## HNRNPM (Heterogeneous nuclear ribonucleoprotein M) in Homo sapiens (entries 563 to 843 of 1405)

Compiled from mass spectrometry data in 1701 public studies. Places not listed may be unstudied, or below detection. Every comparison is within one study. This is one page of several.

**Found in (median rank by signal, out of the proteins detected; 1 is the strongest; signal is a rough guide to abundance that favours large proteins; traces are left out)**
SK-N-BE(2)-C cells [no. 200 of 4700 (1 study)]
neuroepithelial stem cells [no. 160 of 3200 (1 study)]
DU145 cells [no. 230 of 6200 (2 studies, 200 to 260)]
HT-1080 cells [no. 200 of 5000 (5 studies, 35 to 390)]
placental villi (Homo sapiens with Zika virus) [no. 160 of 3200 (1 study)]
ReN-derived astrocytes [no. 140 of 2300 (1 study)]
cancer-associated fibroblasts [no. 240 of 6700 (2 studies, 210 to 260)]
OVSAHO cells [no. 200 of 5000 (1 study)]
bone marrow [no. 180 of 3800 (2 studies, 120 to 250)]
mesenchymal stem cells [no. 200 of 4800 (4 studies, 140 to 290)]
HFF-1 cells [no. 200 of 4700 (4 studies, 91 to 390)]
amniotic fluid cells [no. 150 of 2700 (1 study)]
KURAMOCHI cells [no. 210 of 5100 (1 study)]
podocytes [no. 150 of 2700 (2 studies, 110 to 200)]
SK-HEP-1 cells [no. 180 of 3600 (1 study)]
tubulointerstitium [no. 110 of 1300 (1 study)]
Hs 766T cells [no. 150 of 2400 (2 studies, 120 to 180)]
SCC-25 cells [no. 170 of 3300 (1 study)]
bone marrow mesenchymal stromal cells [no. 210 of 4800 (2 studies, 170 to 250)]
pancreas [no. 180 of 3600 (6 studies, 50 to 500)]
liver metastasis [no. 260 of 7000 (1 study)]
SCaBER cells [no. 230 of 5400 (1 study)]
glioblastoma tumor [no. 170 of 3100 (1 study)]
UPMD2 cells [no. 180 of 3200 (1 study)]
internal thoracic artery endothelial cells [no. 170 of 3000 (1 study)]
BT12 cells [no. 150 of 2400 (1 study)]
EBC-1 cells [no. 220 of 5000 (2 studies, 200 to 250)]
OSU-CLL cells [no. 93 of 840 (1 study)]
SNU-387 cells [no. 260 of 6300 (2 studies, 250 to 260)]
iPSC-derived skeletal muscle cells [no. 110 of 1200 (1 study)]
melanoma [no. 280 of 7300 (3 studies, 94 to 310)]
H1975 cells [no. 180 of 3000 (1 study)]
SU-DIPGXIII cells [no. 160 of 2600 (1 study)]
breast lobules [no. 97 of 900 (1 study)]
exocrine pancreas [no. 250 of 5800 (2 studies, 180 to 310)]
SGBS preadipocytes [no. 170 of 2600 (1 study)]
endometrium [no. 210 of 4000 (1 study)]
CaOV3 cells [no. 230 of 5000 (1 study)]
glioblastoma [no. 190 of 3400 (8 studies, middle half 130 to 230)]
786-O cells [no. 130 of 1600 (3 studies, 77 to 140)]
retina [no. 210 of 4100 (2 studies, 110 to 320)]
epidermal keratinocytes [no. 180 of 2900 (3 studies, 97 to 430)]
gingival fibroblasts (Homo sapiens with Human alphaherpesvirus 1) [no. 240 of 5200 (1 study)]
cardiac organoids [no. 250 of 5200 (2 studies, 210 to 280)]
fibroblastic foci [no. 150 of 2000 (2 studies, 130 to 180)]
OE19 cells [no. 200 of 3200 (1 study)]
PANC-1 and stellate cell co-culture [no. 160 of 2200 (1 study)]
granulosa cells [no. 220 of 4000 (4 studies, 130 to 320)]
intracellular in epithelial cells (Pseudomonas aeruginosa with Homo sapiens) [no. 230 of 4200 (1 study)]
neuroblastoma cells [no. 140 of 1600 (3 studies, 57 to 380)]
myoblasts (Homo sapiens with Zika virus) [no. 200 of 3300 (1 study)]
liver spheroids [no. 220 of 3700 (2 studies, 170 to 260)]
BxPC-3 cells [no. 190 of 2800 (4 studies, 49 to 250)]
glomeruli [no. 120 of 1200 (4 studies, 120 to 410)]
iPSC-derived neural stem cells [no. 140 of 1500 (1 study)]
chorionic villi [no. 120 of 1100 (2 studies, 91 to 150)]
lymphoma cell lines [no. 340 of 9100 (1 study)]
iPSC-derived neural stem cells (Homo sapiens with Zika virus) [no. 140 of 1500 (1 study)]
adrenal gland [no. 290 of 6300 (3 studies, 250 to 600)]
oral squamous cell carcinoma tissue [no. 150 of 1700 (1 study)]
BT-20 cells [no. 290 of 6000 (2 studies, 54 to 520)]
prostate cancer organoids [no. 310 of 7100 (1 study)]
CFPAC-1 cells [no. 170 of 2200 (2 studies, 140 to 200)]
pancreatic ductal adenocarcinoma xenograft (Homo sapiens with Mus musculus) [no. 200 of 2800 (1 study)]
MRC-5 cells [no. 220 of 3500 (3 studies, 94 to 260)]
lung adenocarcinoma [no. 260 of 4800 (2 studies, 120 to 390)]
rectal cancer [no. 240 of 4000 (1 study)]
jejunal mucosa [no. 300 of 6400 (1 study)]
BEAS-2B cells [no. 190 of 2500 (3 studies, 110 to 220)]
colorectal tumor [no. 240 of 4000 (5 studies, 87 to 340)]
patient-derived tumoroids [no. 300 of 6600 (1 study)]
Caki-2 cells [no. 170 of 2100 (2 studies, 150 to 190)]
HMC3 cells [no. 340 of 8100 (2 studies, 100 to 580)]
HFE cells [no. 160 of 1700 (1 study)]
monocyte-derived dendritic cells [no. 180 of 2100 (1 study)]
monocyte-derived mature dendritic cells [no. 240 of 3900 (1 study)]
A431 cells [no. 300 of 6200 (4 studies, 71 to 950)]
differentiated neurons [no. 220 of 3200 (1 study)]
LN-18 cells [no. 180 of 2300 (1 study)]
synovial fibroblasts [no. 180 of 2200 (3 studies, 150 to 510)]
UPMM2 cells [no. 210 of 3000 (1 study)]
VM-Cub-1 cells [no. 190 of 2400 (1 study)]
mature monocyte-derived dendritic cells [no. 240 of 3800 (1 study)]
tumor-associated macrophages [no. 270 of 4700 (2 studies, 41 to 500)]
transplanted colon organoids [no. 270 of 4700 (1 study)]
lung alveoli [no. 170 of 1700 (1 study)]
low-grade serous ovarian cancer cells [no. 240 of 3400 (1 study)]
mature monocyte-derived dendritic cells (Homo sapiens with human herpesvirus 2) [no. 260 of 3800 (1 study)]
olfactory neuroepithelial cells [no. 220 of 2900 (1 study)]
adipose-derived stem cells [no. 230 of 3100 (1 study)]
WI-38 cells [no. 210 of 2500 (1 study)]
pheochromocytoma cells [no. 250 of 3600 (1 study)]
pancreatic islets [no. 290 of 4700 (3 studies, 37 to 360)]
CD8+ T cell clones [no. 220 of 2800 (1 study)]
esophagus [no. 220 of 2800 (6 studies, 140 to 650)]
myospheres [no. 210 of 2500 (1 study)]
dental pulp stem cells [no. 280 of 4400 (1 study)]
nasal mucosa [no. 210 of 2400 (2 studies, 91 to 330)]
mature monocyte-derived dendritic cells (Homo sapiens with human herpesvirus 1) [no. 260 of 3800 (1 study)]
monocyte-derived mature dendritic cells (Homo sapiens with Human alphaherpesvirus 1) [no. 270 of 3900 (1 study)]
monocyte-derived macrophages [no. 270 of 3900 (10 studies, middle half 240 to 360)]
colon mucosa [no. 260 of 3700 (4 studies, 180 to 350)]
SW1463 cells [no. 400 of 8600 (1 study)]
bone marrow-derived mesenchymal stromal cells [no. 110 of 650 (1 study)]
OMM2.5 cells [no. 250 of 3400 (1 study)]
hippocampal graft (Homo sapiens with Mus musculus) [no. 380 of 7600 (1 study)]
monocyte-derived mature dendritic cells (Homo sapiens with Human alphaherpesvirus 2) [no. 280 of 3900 (1 study)]
JSQ-3 cells [no. 260 of 3300 (1 study)]
SQ20B cells [no. 250 of 3200 (1 study)]
cerebellum [no. 270 of 3700 (4 studies, 180 to 790)]
cardiac fibroblasts [no. 250 of 3200 (2 studies, 170 to 340)]
menstrual blood-derived mesenchymal stem cells [no. 160 of 1300 (1 study)]
KGN cells [no. 290 of 4100 (3 studies, 120 to 450)]
perirhinal cortex [no. 320 of 4900 (1 study)]
myoblasts [no. 240 of 2700 (2 studies, 210 to 260)]
iPSC-derived microglia [no. 320 of 4800 (4 studies, 77 to 440)]
ovary [no. 280 of 3600 (2 studies, 180 to 370)]
breast [no. 220 of 2300 (6 studies, 95 to 560)]
testicular peritubular cells [no. 230 of 2600 (2 studies, 140 to 320)]
iPSC-derived neural stem cells (Homo sapiens with Dengue virus) [no. 180 of 1500 (1 study)]
epidermis [no. 200 of 1900 (5 studies, 170 to 270)]
pancreatic stroma [no. 210 of 2000 (1 study)]
Purkinje cells [no. 270 of 3400 (1 study)]
prostate [no. 240 of 2500 (4 studies, 140 to 510)]
bone marrow mesenchymal stem cells [no. 300 of 4000 (3 studies, 38 to 700)]
anterior lens capsule [no. 350 of 5500 (1 study)]
mammary xenograft tumor (Homo sapiens with Mus musculus) [no. 430 of 8100 (1 study)]
mature scar [no. 180 of 1400 (1 study)]
jejunal enterocytes [no. 380 of 6200 (1 study)]
Caki-1 cells [no. 230 of 2200 (3 studies, 87 to 300)]
skin mast cells [no. 260 of 2900 (1 study)]
dermal fibroblasts [no. 360 of 5300 (10 studies, middle half 210 to 450)]
coronary artery smooth muscle cells [no. 290 of 3600 (2 studies, 290 to 300)]
blood neutrophils [no. 290 of 3500 (10 studies, middle half 240 to 470)]
pancreatic stellate cells [no. 250 of 2600 (2 studies, 150 to 360)]
cardiac microtissue [no. 290 of 3300 (1 study)]
tonsil [no. 300 of 3600 (2 studies, 110 to 480)]
lung [no. 280 of 3100 (11 studies, middle half 130 to 370)]
glomerulus [no. 210 of 1600 (6 studies, 98 to 420)]
Huh7 cells (Homo sapiens with Dengue virus) [no. 220 of 1800 (1 study)]
HFF-1 cells (Homo sapiens with Monkeypox virus) [no. 280 of 3000 (1 study)]
paraganglioma [no. 300 of 3500 (1 study)]
decidua [no. 230 of 1900 (1 study)]
Huh7 cells (Homo sapiens with Zika virus) [no. 220 of 1800 (1 study)]
skin organoid epidermis [no. 440 of 7100 (1 study)]
aortic smooth muscle cells [no. 390 of 5300 (1 study)]
ileum [no. 320 of 3500 (1 study)]
high-grade glioma [no. 320 of 3500 (2 studies, 120 to 510)]
HGEK-16 gingival keratinocytes (Homo sapiens with Aggregatibacter actinomycetemcomitans) [no. 310 of 3300 (1 study)]
HGEK-16 gingival keratinocytes (Homo sapiens with Aggregatibacter aphrophilus with Aggregatibacter actinomycetemcomitans) [no. 310 of 3300 (1 study)]
pelvis bone marrow [no. 400 of 5500 (1 study)]
esophageal epithelium [no. 270 of 2500 (1 study)]
mitral valve [no. 300 of 3000 (1 study)]
myotubes [no. 280 of 2500 (3 studies, 260 to 390)]
premotor cortex [no. 340 of 3700 (1 study)]
sonicate fluid [no. 290 of 2700 (1 study)]
pelvis [no. 420 of 5400 (1 study)]
coronary artery [no. 170 of 880 (1 study)]
entorhinal cortex [no. 390 of 4800 (1 study)]
lymph node [no. 260 of 2000 (1 study)]
endometrial stromal cells [no. 200 of 1300 (1 study)]
H4 neuroglioma cells [no. 340 of 3500 (1 study)]
QH cells [no. 340 of 3500 (1 study)]
intestinal organoid monolayers (Homo sapiens with microbial community) [no. 460 of 6300 (1 study)]
HGEK-16 gingival keratinocytes [no. 320 of 3100 (1 study)]
colon submucosa/wall [no. 320 of 3000 (1 study)]
HCC38 cells [no. 180 of 960 (1 study)]
CA1 region of hippocampus [no. 430 of 5300 (1 study)]
pancreatic tumor epithelium [no. 340 of 3200 (1 study)]
ileal surface epithelium [no. 190 of 1100 (1 study)]
epidermis of skin equivalent [no. 370 of 3700 (1 study)]
Huh7 cells (Homo sapiens with Poliovirus) [no. 260 of 1800 (1 study)]
embryo [no. 210 of 1200 (1 study)]
stratum corneum [no. 370 of 3500 (1 study)]
SW1710 cells [no. 320 of 2500 (1 study)]
intrahepatic cholangiocarcinoma cell lines [no. 330 of 2700 (1 study)]
HGEK-16 gingival keratinocytes (Homo sapiens with Aggregatibacter aphrophilus) [no. 370 of 3300 (1 study)]
liver microtissues [no. 230 of 1300 (1 study)]
brain [no. 430 of 4500 (4 studies, 220 to 1100)]
bone marrow mesenchymal progenitor cells [no. 380 of 3500 (1 study)]
vertebra [no. 500 of 5700 (1 study)]
Tig120 fibroblasts [no. 390 of 3500 (1 study)]
NCI-H292 cells [no. 300 of 2000 (1 study)]
cervix [no. 140 of 460 (1 study)]
adipose tissue mast cells [no. 360 of 3000 (1 study)]
colon goblet cells [no. 540 of 6800 (1 study)]
gingival epithelial cells [no. 220 of 1100 (1 study)]
limbal epithelial stem cells [no. 430 of 4100 (1 study)]
hepatocyte spheroids [no. 380 of 3200 (3 studies, 290 to 550)]
microglia [no. 570 of 7200 (1 study)]
thyroid [no. 300 of 1900 (3 studies, 240 to 650)]
intestinal epithelial cell monolayers [no. 500 of 5500 (1 study)]
circulating osteoprogenitor cells [no. 360 of 2900 (1 study)]
alveolar type 2 epithelial cells [no. 350 of 2600 (1 study)]
kidney [no. 360 of 2700 (10 studies, middle half 180 to 510)]
cultured breast cell line [no. 580 of 6900 (1 study)]
meibomian gland carcinoma cells [no. 430 of 3800 (1 study)]
3D bone model [no. 400 of 3300 (1 study)]
HCT-15 cells [no. 540 of 5900 (2 studies, 210 to 870)]
neural retina [no. 200 of 810 (1 study)]
hepatocytes [no. 430 of 3500 (7 studies, 270 to 680)]
blastocyst [no. 540 of 5800 (1 study)]
MSTO-211H spheroids [no. 140 of 360 (1 study)]
small intestine epithelium [no. 220 of 890 (1 study)]
ACH-3P cells [no. 370 of 2600 (1 study)]
gingiva [no. 280 of 1400 (1 study)]
urinary bladder [no. 410 of 3100 (2 studies, 160 to 660)]
skeletal muscle myotubes [no. 430 of 3400 (2 studies, 210 to 660)]
lateral ganglionic eminence [no. 210 of 770 (1 study)]
trigeminal ganglion [no. 360 of 2300 (1 study)]
skin [no. 330 of 1900 (16 studies, middle half 220 to 450)]
vertebra bone marrow [no. 560 of 5400 (1 study)]
bile duct [no. 400 of 2800 (2 studies, 260 to 540)]
cytotrophoblast progenitor cells [no. 410 of 2900 (1 study)]
H1944 cells [no. 400 of 2700 (1 study)]
liver [no. 530 of 4700 (20 studies, middle half 340 to 670)]
MDA-MB-415 cells [no. 500 of 4000 (1 study)]
iris [no. 420 of 2800 (1 study)]
medial ganglionic eminence [no. 220 of 760 (1 study)]
macrophages [no. 480 of 3600 (2 studies, 360 to 610)]
mammary gland [no. 250 of 950 (1 study)]
placenta barrier model [no. 680 of 7000 (1 study)]
intestine [no. 400 of 2400 (2 studies, 29 to 770)]
placenta [no. 330 of 1600 (3 studies, 250 to 410)]
sputum [no. 390 of 2200 (2 studies, 380 to 400)]
aortic valve [no. 510 of 3800 (1 study)]
maternal-fetal contact region [no. 290 of 1200 (1 study)]
substantia nigra [no. 600 of 5000 (2 studies, 220 to 980)]
right atrium [no. 620 of 5200 (2 studies, 540 to 700)]
parietal cortex [no. 520 of 3700 (1 study)]
pancreatic cancer cell lines [no. 510 of 3500 (1 study)]
heart left ventricle [no. 560 of 4300 (4 studies, 350 to 740)]
outer foreskin [no. 210 of 600 (1 study)]
BJ fibroblasts [no. 430 of 2500 (1 study)]
white blood cells [no. 400 of 2100 (2 studies, 340 to 460)]
gingival crevicular fluid (Homo sapiens with microbial community) [no. 430 of 2500 (1 study)]
prefrontal cortex [no. 620 of 5000 (2 studies, 410 to 830)]
choroid plexus organoids [no. 690 of 6300 (1 study)]
dorsal subventricular zone [no. 240 of 770 (1 study)]
inner foreskin [no. 210 of 580 (1 study)]
cartilage [no. 220 of 620 (1 study)]
cerebellar cortex [no. 250 of 790 (1 study)]
medulla-derived Silk-Ovarioids [no. 220 of 580 (1 study)]
meningioma [no. 300 of 1100 (3 studies, 270 to 390)]
carotid atherosclerotic plaque [no. 500 of 3000 (2 studies, 410 to 590)]
adipocytes [no. 560 of 3700 (2 studies, 310 to 810)]
left ventricle [no. 650 of 5000 (5 studies, 460 to 940)]
duodenum [no. 340 of 1300 (2 studies, 240 to 430)]
skull bone marrow [no. 620 of 4300 (1 study)]
peritoneum [no. 170 of 320 (1 study)]
SNU-475 cells [no. 300 of 1000 (1 study)]
HCC1937 cells [no. 600 of 4100 (1 study)]
frontal cortex [no. 560 of 3500 (4 studies, 480 to 660)]
gastric tumor tissue immune cells [no. 380 of 1600 (1 study)]
bronchoalveolar lavage fluid [no. 510 of 2800 (2 studies, 440 to 580)]
dermis [no. 490 of 2500 (2 studies, 350 to 620)]
middle temporal gyrus [no. 560 of 3200 (1 study)]
brown adipocytes [no. 540 of 3100 (1 study)]
primary hepatocytes [no. 720 of 5400 (2 studies, 510 to 940)]
temporal cortex [no. 680 of 4800 (2 studies, 620 to 750)]
leukocytes [no. 300 of 880 (1 study)]
heart [no. 520 of 2800 (5 studies, 220 to 1300)]
olfactory mucosa [no. 580 of 3300 (1 study)]
sensorimotor cortex [no. 570 of 3200 (1 study)]
striatum [no. 290 of 840 (1 study)]
left ventricle myocardium [no. 430 of 1800 (2 studies, 420 to 450)]
motor cortex [no. 570 of 3000 (1 study)]
SCC61 cells [no. 590 of 3300 (1 study)]
skull [no. 670 of 4200 (2 studies, 560 to 780)]
cortex-derived Silk-Ovarioids [no. 250 of 580 (1 study)]
femoral artery [no. 630 of 3600 (1 study)]
uterine fluid [no. 520 of 2400 (1 study)]
infrarenal aorta [no. 510 of 2300 (1 study)]
hippocampus [no. 690 of 4100 (4 studies, 370 to 1200)]
thoracic aorta [no. 910 of 6800 (1 study)]
MKN45 cells [no. 540 of 2400 (1 study)]
temporal lobe [no. 680 of 3800 (1 study)]
skeletal muscle fibers [no. 550 of 2400 (5 studies, 420 to 1100)]
cerebellar white matter [no. 340 of 890 (1 study)]
left atrium [no. 820 of 5300 (1 study)]
skin dermal-epidermal junction [no. 350 of 920 (1 study)]